## Polar metabolites in untreated cultured human glioblastoma cells

Human glioblastoma cells were grown in culture, and their small polar metabolites were extracted with 80% methanol. The extracts were measured by hydrophilic-interaction liquid chromatography and mass spectrometry, switching between positive and negative ionization. These untreated cells are the baseline for a study of a covalent creatine kinase inhibitor. Creatine kinase moves phosphate between ATP and creatine to make phosphocreatine, an energy buffer.

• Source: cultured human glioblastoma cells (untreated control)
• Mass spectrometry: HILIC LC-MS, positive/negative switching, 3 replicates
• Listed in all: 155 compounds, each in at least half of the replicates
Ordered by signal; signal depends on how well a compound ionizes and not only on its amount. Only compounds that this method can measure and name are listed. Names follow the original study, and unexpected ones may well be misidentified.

• Lactic acid
• Phosphocholine
• Betaine
• Leucine or Isoleucine or Norleucine
• Choline
• Arginine
• Spermidine
• Norepinephrine or Pyridoxine
• Proline
• Valine or Norvaline
• Lysine
• Methionine
• Taurine
• Phenylalanine
• Tyrosine
• Glutamic acid
• Pyroglutamic acid
• Thiamine
• Creatinine
• CAR 2:0
• ATP or dGTP
• Pantothenic acid
• 4-Hydroxybutyric acid
• Glutamine
• Fructose or Mannose
• Creatine
• Galactose or Glucose
• Hexitol
• Homoserine or Threonine or Allothreonine
• Glutathione disulfide
• Propionylcarnitine
• Butyric acid or Isobutyric acid
• Tryptophan
• Phosphocreatine
• N-Methylaspartic acid
• Glyceric acid
• Pyruvic acid
• 1-Phenylethylamine
• Methylmalonic acid
• Nicotinamide
• Putrescine
• Urea
• Aspartic acid
• Maleic acid
• Acrylic acid
• Spermine
• 2-Aminobutyric acid or 2-Aminoisobutyric acid or 3-Aminoisobutyric acid
• Serine
• Histidine
• Adenosine
• N-Acetylglycine
• Hydroxy-1-pyrroline-5-carboxylic acid
• GTP
• Alanine
• Ornithine
• Citraconic acid
• Glycine
• ADP or dGDP
• N-Acetylserine or O-Acetylserine
• 5'-Methylthioadenosine
• Acetylcholine
• Hypoxanthine
• N-Acetyl-beta-alanine or N-Acetylalanine
• CTP
• Malic acid
• Citric acid or Isocitric acid
• S-Adenosylmethionine
• Guanidine
• Levulinic acid
• CAR 4:0
• Fructose 1,6-bisphosphate or Fructose 2,6-bisphosphate
• Uracil
• UTP
• Carnitine
• Adenine
• Pyridoxal
• Glutathione
• 2-Ketovaleric acid
• Methylglyoxal
• Succinic acid
• N1-Acetylspermidine or N8-Acetylspermidine
• Cystathionine
• Pentitol
• UDP
• Allantoin
• 2-Hydroxybutyric acid or 3-Hydroxybutyric acid
• NG-Monomethyl-L-arginine
• Thymine
• GDP
• Glyoxylic acid
• Deoxycarnitine
• N-Formylmethionine
• Hydroxyproline or 5-Aminolevulinic acid
• Epinephrine or Normetanephrine
• Dopamine or Octopamine
• Picolinic acid
• 6-Phosphogluconic acid
• Sucrose
• Galactonic acid or Gluconic acid
• Orotic acid
• CDP
• CAR 6:0
• Alanine methyl ester
• 2-Hydroxyglutaric acid
• Deoxyguanosine
• Dimethylglycine
• N-Acetylaspartic acid
• Hydroxyphenyllactic acid or Homovanillic acid
• Cytosine
• Tyrosine methyl ester
• Asparagine
• Uric acid
• Xanthine
• Fructose 6-phosphate or Glucose 1-phosphate or Glucose 6-phosphate
• NADP+
• Citrulline
• Fumaric acid
• Kynurenine
• Tryptamine
• Glyceraldehyde 3-phosphate or Dihydroxyacetone phosphate
• 5-Methylcytosine
• dCTP
• N-Acetylmannosamine
• 3-Hydroxyphenylacetic acid or 4-Hydroxyphenylacetic acid
• Deoxyinosine
• Guanosine
• Pseudouridine
• dATP
• Uridine
• UDP-galactose or UDP-glucose
• N-Acetylgalactosamine or N-Acetylglucosamine
• Guanine
• Hexosamine
• Sedoheptulose
• 3-Methylguanine or 7-Methylguanine
• Tyramine
• Riboflavin
• Deoxyadenosine
• Sedoheptulose 7-phosphate
• Argininosuccinic acid
• dTTP
• Deoxycytidine
• Agmatine
• N1-Acetylspermine
• Thiamine diphosphate
• Cystine
• 2-Phosphoglyceric acid or 3-Phosphoglyceric acid
• Inosine
• Kynurenic acid
• 2,3-Bisphosphoglyceric acid
• Phosphoserine
• Deoxyuridine
• 5-Hydroxyindoleacetic acid
• 2',3'-Cyclic AMP or cAMP
• Purine

Lactic acid ranks highest, as expected for cells that rely heavily on glycolysis. Phosphocholine, choline and betaine also rank high, along with leucine or isoleucine. Creatine, phosphocreatine and creatinine are all detected. Peak areas also depend on how well each compound ionizes, so ranks across different compounds are only a rough guide to amount.